## TG 18:2_15:0_18:1

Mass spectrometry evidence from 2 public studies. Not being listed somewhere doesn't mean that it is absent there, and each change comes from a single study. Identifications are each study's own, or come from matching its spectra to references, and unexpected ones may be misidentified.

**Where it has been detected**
* blood plasma (Homo sapiens): 1 study
* lung (Mus musculus): 1 study
* lung (Mus musculus with Mycobacterium tuberculosis): 1 study

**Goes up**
* Alport syndrome vs healthy control — blood plasma of adult human donors — 1.6-fold (n=20)
* diabetic kidney disease vs healthy control — blood plasma of adult human donors — 1.7-fold (n=15)